# 3-deoxy-manno-octulosonate cytidylyltransferase (kdsB), Yersinia pestis [Q8ZGA4]

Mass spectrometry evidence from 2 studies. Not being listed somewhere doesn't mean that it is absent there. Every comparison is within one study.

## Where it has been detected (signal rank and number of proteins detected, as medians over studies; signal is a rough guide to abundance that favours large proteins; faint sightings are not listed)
- cultured cells; rank 710 of 1600 (1 study)

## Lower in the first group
- Yersinia pestis KIM10+ grown in LB broth at 21 °C to mid-exponential phase; hdfR deletion vs wild type, grown at 21 °C: 1.8-fold (n=5)
- Yersinia pestis KIM10+ grown in LB broth at 37 °C to mid-exponential phase; hdfR deletion vs wild type, grown at 37 °C: 1.7-fold (n=5)